== tsf Elongation factor Ts, Rhizobium favelukesii ==

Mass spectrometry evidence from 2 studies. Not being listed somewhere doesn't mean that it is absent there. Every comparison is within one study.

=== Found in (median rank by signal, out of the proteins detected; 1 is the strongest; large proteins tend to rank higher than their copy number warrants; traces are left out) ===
cultured cells | rank 53 of 3300 (1 study)

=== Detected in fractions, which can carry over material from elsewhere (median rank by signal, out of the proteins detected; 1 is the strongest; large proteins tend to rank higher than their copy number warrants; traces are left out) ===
cultured cells, cytosol | rank 66 of 1800 (1 study)
cultured cells, membranes | rank 140 of 2800 (1 study)
cultured cells, culture medium | rank 140 of 1000 (1 study)